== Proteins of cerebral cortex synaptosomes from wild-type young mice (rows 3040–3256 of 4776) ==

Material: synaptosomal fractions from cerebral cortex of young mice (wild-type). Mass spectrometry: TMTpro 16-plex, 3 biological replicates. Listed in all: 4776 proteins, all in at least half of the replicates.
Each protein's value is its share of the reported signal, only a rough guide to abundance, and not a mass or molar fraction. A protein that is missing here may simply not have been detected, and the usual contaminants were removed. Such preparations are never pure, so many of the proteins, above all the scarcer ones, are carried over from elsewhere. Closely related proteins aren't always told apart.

Slc25a14 (Brain mitochondrial carrier protein 1): 37 ppm, usual location: mitochondrion; Selenoo (Protein adenylyltransferase SelO, mitochondrial): 37 ppm, usual location: mitochondrion; Pcnx1 (Pecanex-like protein 1): 37 ppm, usual location: membrane; Colgalt1 (Procollagen galactosyltransferase 1): 37 ppm, usual location: endoplasmic reticulum; Gng2 (Guanine nucleotide-binding protein G(I)/G(S)/G(O) subunit gamma-2): 37 ppm, usual location: cell membrane; Q8BN57 (Protein C3orf33 homolog): 37 ppm, usual location: membrane; Spryd7 (SPRY domain-containing protein 7): 37 ppm; Cc2d1a (Coiled-coil and C2 domain-containing protein 1A): 37 ppm, usual location: cytoplasm and nucleus; Snx7 (Sorting nexin-7): 37 ppm, usual location: early endosome membrane; Cuedc2 (CUE domain-containing protein 2): 37 ppm, usual location: cytoplasm and nucleus; Abcb1b/Nars1 (ATP-dependent translocase ABCB1): 37 ppm, usual location: cell membrane and apical cell membrane; Arhgef6 (Rho guanine nucleotide exchange factor 6): 37 ppm, usual location: cell projection and lamellipodium; Chmp3 (Charged multivesicular body protein 3): 37 ppm, usual location: cytoplasm and cytosol; Plekha1 (Pleckstrin homology domain-containing family A member 1): 37 ppm, usual location: cytoplasm and cell membrane; Khsrp (Far upstream element-binding protein 2): 37 ppm, usual location: nucleus and cytoplasm; Elp3 (Elongator complex protein 3): 36 ppm, usual location: cytoplasm and nucleus; Hcn3 (Potassium/sodium hyperpolarization-activated cyclic nucleotide-gated channel 3): 36 ppm, usual location: cell membrane; Arhgdib (Rho GDP-dissociation inhibitor 2): 36 ppm, usual location: cytoplasm and cytosol; Fnta (Protein farnesyltransferase/geranylgeranyltransferase type-1 subunit alpha): 36 ppm; Serpini1 (Neuroserpin): 36 ppm, usual location: secreted and cytoplasmic vesicle; Aprt (Adenine phosphoribosyltransferase): 36 ppm, usual location: cytoplasm; Rpl36a (Large ribosomal subunit protein eL42): 36 ppm, usual location: cytoplasm; Sec16a (Protein transport protein Sec16A): 36 ppm, usual location: endoplasmic reticulum and Golgi; U2af2 (Splicing factor U2AF 65 kDa subunit): 36 ppm, usual location: nucleus; Pcbp3 (Poly(rC)-binding protein 3): 36 ppm, usual location: cytoplasm; GOLGA7B (Golgin subfamily A member 7B): 36 ppm, usual location: cell membrane and Golgi; Kcnj9 (G protein-activated inward rectifier potassium channel 3): 36 ppm, usual location: membrane; Armc8 (Armadillo repeat-containing protein 8): 36 ppm, usual location: nucleus and cytoplasm; Oxnad1 (Oxidoreductase NAD-binding domain-containing protein 1): 36 ppm.
Sdc3 (Syndecan-3): 36 ppm, usual location: cell membrane; Dennd6a/Myh10 (Protein DENND6A): 36 ppm, usual location: recycling endosome and cytoplasm; Gpat4 (Glycerol-3-phosphate acyltransferase 4): 36 ppm, usual location: endoplasmic reticulum; Cnnm3 (Metal transporter CNNM3): 36 ppm, usual location: cell membrane; Nlgn1 (Neuroligin-1): 36 ppm, usual location: cell membrane and postsynaptic density; Frmd8 (FERM domain-containing protein 8): 36 ppm, usual location: cytoplasm and cytosol; Gjc3 (Gap junction gamma-3 protein): 36 ppm, usual location: cell membrane and cell junction; Kcnj6 (G protein-activated inward rectifier potassium channel 2): 36 ppm, usual location: membrane; Mob1b (MOB kinase activator 1B): 36 ppm, usual location: cytoplasm and nucleus; Spon1 (Spondin-1): 36 ppm, usual location: secreted and extracellular space; D17h6s53e (Uncharacterized protein C6orf47 homolog): 36 ppm; Q9CYS6 (Uncharacterized protein C2orf72 homolog): 36 ppm; Ube3c (Ubiquitin-protein ligase E3C): 36 ppm; Osbpl2 (Oxysterol-binding protein-related protein 2): 36 ppm, usual location: cytoplasm and cytosol; Prune2 (Protein prune homolog 2): 36 ppm, usual location: cytoplasm; Kcnb1 (Potassium voltage-gated channel subfamily B member 1): 36 ppm, usual location: cell membrane and perikaryon; Rpl13 (Large ribosomal subunit protein eL13): 36 ppm, usual location: cytoplasm; Ttbk1 (Tau-tubulin kinase 1): 36 ppm, usual location: cytoplasm; Top2b (DNA topoisomerase 2-beta): 36 ppm, usual location: nucleus and nucleolus; Pi4k2a (Phosphatidylinositol 4-kinase type 2-alpha): 36 ppm, usual location: Golgi and membrane raft; Igf1r (Insulin-like growth factor 1 receptor): 36 ppm, usual location: cell membrane; Macrod1 (ADP-ribose glycohydrolase MACROD1): 35 ppm, usual location: nucleus; Atpaf1 (ATP synthase mitochondrial F1 complex assembly factor 1): 35 ppm, usual location: mitochondrion; Rhof (Rho-related GTP-binding protein RhoF): 35 ppm, usual location: cell membrane and cytoplasm; Emc6 (ER membrane protein complex subunit 6): 35 ppm, usual location: endoplasmic reticulum; Swap70 (Switch-associated protein 70): 35 ppm, usual location: cytoplasm and cell membrane; Tsn (Translin): 35 ppm, usual location: cytoplasm and nucleus; Acyp1 (Acylphosphatase-1): 35 ppm; Tm7sf2 (Delta(14)-sterol reductase TM7SF2): 35 ppm, usual location: endoplasmic reticulum and microsome membrane.
Impdh1/Impdh2 (Inosine-5'-monophosphate dehydrogenase 1): 35 ppm, usual location: cytoplasm and nucleus; Tmem169 (Transmembrane protein 169): 35 ppm, usual location: membrane; Eif3k (Eukaryotic translation initiation factor 3 subunit K): 35 ppm, usual location: nucleus and cytoplasm; Kazn (Kazrin): 35 ppm, usual location: cell junction and nucleus; Ncoa1 (Nuclear receptor coactivator 1): 35 ppm, usual location: nucleus; Gigyf2 (GRB10-interacting GYF protein 2): 35 ppm; Casp3 (Caspase-3): 35 ppm, usual location: cytoplasm; Dmtn (Dematin): 35 ppm, usual location: cytoplasm and cytosol; Trim46 (Tripartite motif-containing protein 46): 35 ppm, usual location: cell projection and axon; Kcnip2/Kcnip1 (A-type potassium channel modulatory protein KCNIP2): 35 ppm, usual location: cell membrane; Serpine2 (Glia-derived nexin): 35 ppm, usual location: secreted and extracellular space; Clgn (Calmegin): 35 ppm, usual location: endoplasmic reticulum; Bnip1 (Vesicle transport protein SEC20): 35 ppm, usual location: endoplasmic reticulum and mitochondrion; Rbmx (RNA-binding motif protein, X chromosome): 35 ppm, usual location: nucleus; Plcb3 (1-phosphatidylinositol 4,5-bisphosphate phosphodiesterase beta-3): 35 ppm, usual location: cytoplasm and membrane; Osbpl3 (Oxysterol-binding protein-related protein 3): 35 ppm, usual location: endoplasmic reticulum and cytoplasm; Asns (Asparagine synthetase [glutamine-hydrolyzing]): 35 ppm; Agps (Alkyldihydroxyacetonephosphate synthase, peroxisomal): 35 ppm, usual location: peroxisome; Cd63 (CD63 antigen): 35 ppm, usual location: cell membrane and lysosome; Necab1 (N-terminal EF-hand calcium-binding protein 1): 35 ppm, usual location: cytoplasm; Dusp15 (Dual specificity protein phosphatase 15): 35 ppm, usual location: cell membrane; Reps1 (RalBP1-associated Eps domain-containing protein 1): 35 ppm, usual location: membrane and clathrin-coated pit; Fdft1 (Squalene synthase): 35 ppm, usual location: endoplasmic reticulum; Emc4 (ER membrane protein complex subunit 4): 35 ppm, usual location: endoplasmic reticulum; Mtmr12 (Myotubularin-related protein 12): 35 ppm, usual location: cytoplasm and sarcoplasmic reticulum; Gnpat (Dihydroxyacetone phosphate acyltransferase): 35 ppm, usual location: peroxisome; Tbc1d5 (TBC1 domain family member 5): 35 ppm, usual location: endosome membrane and cytoplasmic vesicle; Mrps25 (Small ribosomal subunit protein mS25): 35 ppm, usual location: mitochondrion; Blvrb (Flavin reductase (NADPH)): 35 ppm, usual location: cytoplasm.
Pigt (GPI-anchor transamidase component PIGT): 34 ppm, usual location: endoplasmic reticulum; Dnajc19 (Mitochondrial import inner membrane translocase subunit TIM14): 34 ppm, usual location: mitochondrion; Arhgap12 (Rho GTPase-activating protein 12): 34 ppm; Kcnq3 (Potassium voltage-gated channel subfamily KQT member 3): 34 ppm, usual location: cell membrane; Tbc1d17 (TBC1 domain family member 17): 34 ppm, usual location: cytoplasmic vesicle and autophagosome; Uqcc1 (Ubiquinol-cytochrome c reductase complex assembly factor 1): 34 ppm, usual location: mitochondrion and cytoplasmic vesicle; Prickle1 (Prickle-like protein 1): 34 ppm, usual location: nucleus and cytoplasm; Jmy (Junction-mediating and -regulatory protein): 34 ppm, usual location: nucleus and cytoplasmic vesicle; Map6d1 (MAP6 domain-containing protein 1): 34 ppm, usual location: Golgi and cytoplasm; Papss1 (Bifunctional 3'-phosphoadenosine 5'-phosphosulfate synthase 1): 34 ppm; Marchf5 (E3 ubiquitin-protein ligase MARCHF5): 34 ppm, usual location: mitochondrion and endoplasmic reticulum; Pik3c2a (Phosphatidylinositol 4-phosphate 3-kinase C2 domain-containing subunit alpha): 34 ppm, usual location: cell membrane and cytoplasmic vesicle; Hp1bp3 (Heterochromatin protein 1-binding protein 3): 34 ppm, usual location: nucleus and chromosome; Uqcrh (Cytochrome b-c1 complex subunit 6, mitochondrial): 34 ppm, usual location: mitochondrion; Mtmr2 (Phosphatidylinositol-3,5-bisphosphate 3-phosphatase MTMR2): 34 ppm, usual location: cytoplasm and early endosome membrane; Ferry3 (FERRY endosomal RAB5 effector complex subunit 3): 34 ppm, usual location: cytoplasm and early endosome; Mmaa (Methylmalonic aciduria type A homolog, mitochondrial): 34 ppm, usual location: mitochondrion and cytoplasm; Sorcs1 (VPS10 domain-containing receptor SorCS1): 34 ppm, usual location: membrane; Nono (Non-POU domain-containing octamer-binding protein): 34 ppm, usual location: nucleus and nucleolus; Znf598 (E3 ubiquitin-protein ligase ZNF598): 34 ppm, usual location: cytoplasm and cytosol; Pcsk2 (Neuroendocrine convertase 2): 34 ppm, usual location: cytoplasmic vesicle and secretory vesicle; Grk3 (G protein-coupled receptor kinase 3): 34 ppm, usual location: postsynapse and presynapse; Hace1 (E3 ubiquitin-protein ligase HACE1): 34 ppm, usual location: Golgi and cytoplasm; Lgalsl (Galectin-related protein): 34 ppm; Rgs17 (Regulator of G-protein signaling 17): 34 ppm, usual location: membrane and synapse; Gfus (GDP-L-fucose synthase): 34 ppm; Rpl11 (Large ribosomal subunit protein uL5): 34 ppm, usual location: nucleus and nucleolus; Q91V76 (Ester hydrolase C11orf54 homolog): 34 ppm, usual location: nucleus and cytoplasm; Cox5a (Cytochrome c oxidase subunit 5A, mitochondrial): 34 ppm, usual location: mitochondrion.
Psip1 (PC4 and SFRS1-interacting protein): 34 ppm, usual location: nucleus; Ppox (Protoporphyrinogen oxidase): 34 ppm, usual location: mitochondrion; Panx2 (Pannexin-2): 34 ppm, usual location: cell membrane and Golgi; Ears2 (Nondiscriminating glutamyl-tRNA synthetase EARS2, mitochondrial): 33 ppm, usual location: mitochondrion; Hint3 (Adenosine 5'-monophosphoramidase HINT3): 33 ppm, usual location: cytoplasm and nucleus; Pik3c3 (Phosphatidylinositol 3-kinase catalytic subunit type 3): 33 ppm, usual location: midbody and late endosome; Hgsnat (Heparan-alpha-glucosaminide N-acetyltransferase): 33 ppm, usual location: lysosome; Clcc1 (Chloride channel CLIC-like protein 1): 33 ppm, usual location: endoplasmic reticulum; Mib1 (E3 ubiquitin-protein ligase MIB1): 33 ppm, usual location: cytoplasm and cytoskeleton; Acot8 (Acyl-coenzyme A thioesterase 8): 33 ppm, usual location: peroxisome; Stx4 (Syntaxin-4): 33 ppm, usual location: cell membrane and cell projection; Rdh11 (Retinol dehydrogenase 11): 33 ppm, usual location: endoplasmic reticulum; Ubac2 (Ubiquitin-associated domain-containing protein 2): 33 ppm, usual location: endoplasmic reticulum; Tyro3 (Tyrosine-protein kinase receptor TYRO3): 33 ppm, usual location: cell membrane; Dgat1 (Diacylglycerol O-acyltransferase 1): 33 ppm, usual location: endoplasmic reticulum; Ufc1 (Ubiquitin-fold modifier-conjugating enzyme 1): 33 ppm; Efl1 (Elongation factor-like GTPase 1): 33 ppm; Mrps12 (Small ribosomal subunit protein uS12m): 33 ppm, usual location: mitochondrion; Slitrk2 (SLIT and NTRK-like protein 2): 33 ppm, usual location: membrane and cell membrane; Gdap2 (Ganglioside-induced differentiation-associated protein 2): 33 ppm; Dcun1d1 (DCN1-like protein 1): 33 ppm, usual location: nucleus and cytoplasm; Nat14 (Probable N-acetyltransferase 14): 33 ppm, usual location: membrane; Sar1b (Small COPII coat GTPase SAR1B): 33 ppm, usual location: endoplasmic reticulum and Golgi; Ptgds (Prostaglandin-H2 D-isomerase): 33 ppm, usual location: rough endoplasmic reticulum and nucleus; Hmgb1 (High mobility group protein B1): 33 ppm, usual location: nucleus and cytoplasm; Sptlc1 (Serine palmitoyltransferase 1): 33 ppm, usual location: endoplasmic reticulum; Cers4 (Ceramide synthase 4): 33 ppm, usual location: endoplasmic reticulum; Map3k3 (Mitogen-activated protein kinase kinase kinase 3): 33 ppm; Gcat (2-amino-3-ketobutyrate coenzyme A ligase, mitochondrial): 33 ppm, usual location: mitochondrion and nucleus.
Cdh9 (Cadherin-9): 33 ppm, usual location: cell membrane; Cryab (Alpha-crystallin B chain): 33 ppm, usual location: cytoplasm and cytosol; Pnpla6 (Patatin-like phospholipase domain-containing protein 6): 33 ppm, usual location: endoplasmic reticulum; Ppp1r12c (Protein phosphatase 1 regulatory subunit 12C): 33 ppm, usual location: cytoplasm and cytoskeleton; Lyst (Lysosomal-trafficking regulator): 33 ppm, usual location: cytoplasm; Efnb1 (Ephrin-B1): 33 ppm, usual location: cell membrane and membrane raft; Luc7l2 (Putative RNA-binding protein Luc7-like 2): 33 ppm, usual location: nucleus and nucleoplasm; Aars2 (Alanine--tRNA ligase, mitochondrial): 33 ppm, usual location: mitochondrion; Ptgr2 (Prostaglandin reductase 2): 33 ppm, usual location: cytoplasm; Dtnb/Dtna (Dystrobrevin beta): 33 ppm, usual location: cytoplasm and postsynaptic density; Rem2 (GTP-binding protein REM 2): 33 ppm, usual location: cell membrane; Denr (Density-regulated protein): 33 ppm, usual location: cytoplasm; Dctn6 (Dynactin subunit 6): 33 ppm, usual location: cytoplasm and cytoskeleton; Grid2 (Glutamate receptor ionotropic, delta-2): 33 ppm, usual location: postsynaptic cell membrane; Pde8b (High affinity cAMP-specific and IBMX-insensitive 3',5'-cyclic phosphodiesterase 8B): 33 ppm; Spred1 (Sprouty-related, EVH1 domain-containing protein 1): 32 ppm, usual location: cell membrane and membrane; Mcf2l (Guanine nucleotide exchange factor DBS): 32 ppm, usual location: cytoplasm and cell membrane; Habp4 (Intracellular hyaluronan-binding protein 4): 32 ppm, usual location: nucleus and cytoplasm; Capn1 (Calpain-1 catalytic subunit): 32 ppm, usual location: cytoplasm and cell membrane; Acbd5 (Acyl-CoA-binding domain-containing protein 5): 32 ppm, usual location: peroxisome; Fam234a (Protein FAM234A): 32 ppm, usual location: membrane; Yjefn3 (YjeF N-terminal domain-containing protein 3): 32 ppm; Ablim3 (Actin-binding LIM protein 3): 32 ppm, usual location: cytoplasm; Tmem63c (Osmosensitive cation channel TMEM63C): 32 ppm, usual location: endoplasmic reticulum and cell membrane; Impact (Protein IMPACT): 32 ppm, usual location: cytoplasm; Sco1 (Protein SCO1 homolog, mitochondrial): 32 ppm, usual location: mitochondrion; Arl6 (ADP-ribosylation factor-like protein 6): 32 ppm, usual location: cell projection and cilium membrane; Apc2 (Adenomatous polyposis coli protein 2): 32 ppm, usual location: cytoplasm and cytoskeleton; Ncoa7 (Nuclear receptor coactivator 7): 32 ppm, usual location: nucleus.
Sema4f (Semaphorin-4F): 32 ppm, usual location: cell membrane and postsynaptic density; P4htm (Transmembrane prolyl 4-hydroxylase): 32 ppm, usual location: endoplasmic reticulum; Dmac1 (Distal membrane-arm assembly complex protein 1): 32 ppm, usual location: mitochondrion; Aup1 (Lipid droplet-regulating VLDL assembly factor AUP1): 32 ppm, usual location: endoplasmic reticulum and lipid droplet; Ptpru (Receptor-type tyrosine-protein phosphatase U): 32 ppm, usual location: cell junction and cell membrane; Insr (Insulin receptor): 32 ppm, usual location: cell membrane and recycling endosome membrane; Clcn3 (H(+)/Cl(-) exchange transporter 3): 32 ppm, usual location: cytoplasmic vesicle and secretory vesicle membrane; Prom1 (Prominin-1): 32 ppm, usual location: apical cell membrane and cell projection; Arpc5l (Actin-related protein 2/3 complex subunit 5-like protein): 32 ppm, usual location: cytoplasm and cytoskeleton; Ipo4 (Importin-4): 32 ppm, usual location: cytoplasm and nucleus; Man1b1 (Endoplasmic reticulum mannosyl-oligosaccharide 1,2-alpha-mannosidase): 32 ppm, usual location: endoplasmic reticulum; Msrb2 (Methionine-R-sulfoxide reductase B2, mitochondrial): 32 ppm, usual location: mitochondrion; Smyd5 (Protein-lysine N-trimethyltransferase SMYD5): 32 ppm, usual location: cytoplasm; Ptbp2 (Polypyrimidine tract-binding protein 2): 32 ppm, usual location: nucleus; Pdcd6 (Programmed cell death protein 6): 32 ppm, usual location: endoplasmic reticulum and cytoplasmic vesicle; Fkbp1a (Peptidyl-prolyl cis-trans isomerase FKBP1A): 32 ppm, usual location: cytoplasm and cytosol; Ppp2ca (Serine/threonine-protein phosphatase 2A catalytic subunit alpha isoform): 32 ppm, usual location: cytoplasm and nucleus; Pef1 (Peflin): 32 ppm, usual location: cytoplasm and endoplasmic reticulum; Cds1 (Phosphatidate cytidylyltransferase 1): 32 ppm, usual location: endoplasmic reticulum; Dyrk1a (Dual specificity tyrosine-phosphorylation-regulated kinase 1A): 32 ppm, usual location: nucleus; Ebpl (Emopamil-binding protein-like): 32 ppm, usual location: endoplasmic reticulum; Ube4b (Ubiquitin conjugation factor E4 B): 32 ppm, usual location: cytoplasm and nucleus; Xpr1 (Solute carrier family 53 member 1): 31 ppm, usual location: cell membrane; Clptm1l (Lipid scramblase CLPTM1L): 31 ppm, usual location: endoplasmic reticulum; Rundc3a (RUN domain-containing protein 3A): 31 ppm; Nedd8 (Ubiquitin-like protein NEDD8): 31 ppm, usual location: nucleus; Cpne2 (Copine-2): 31 ppm, usual location: cytoplasm and nucleus; Vmp1 (Vacuole membrane protein 1): 31 ppm, usual location: endoplasmic reticulum and cell membrane; Apeh (Acylamino-acid-releasing enzyme): 31 ppm, usual location: cytoplasm.
Slc6a15/Slc6a17 (Sodium-dependent neutral amino acid transporter B(0)AT2): 31 ppm, usual location: membrane; Pdcl (Phosducin-like protein): 31 ppm, usual location: cell projection and cilium; Frmd4a (FERM domain-containing protein 4A): 31 ppm, usual location: cytoplasm and cytoskeleton; Clec16a (Protein CLEC16A): 31 ppm, usual location: endosome membrane and lysosome; Slc12a9 (Solute carrier family 12 member 9): 31 ppm, usual location: cell membrane and lysosome; Vamp1 (Vesicle-associated membrane protein 1): 31 ppm, usual location: cytoplasmic vesicle and secretory vesicle; Exoc6 (Exocyst complex component 6): 31 ppm, usual location: cytoplasm and perinuclear region; Cobl (Protein cordon-bleu): 31 ppm, usual location: cell membrane and cytoplasm; Cbr4 (3-oxoacyl-[acyl-carrier-protein] reductase): 31 ppm, usual location: mitochondrion; Gtpbp1 (GTP-binding protein 1): 31 ppm, usual location: cytoplasm; Exd2 (Exonuclease 3'-5' domain-containing protein 2): 31 ppm, usual location: mitochondrion and nucleus; Yme1l1 (ATP-dependent zinc metalloprotease YME1L1): 31 ppm, usual location: mitochondrion; Ip6k1 (Inositol hexakisphosphate kinase 1): 31 ppm, usual location: cytoplasm and nucleus; Dguok (Deoxyguanosine kinase, mitochondrial): 31 ppm, usual location: mitochondrion and cytoplasm.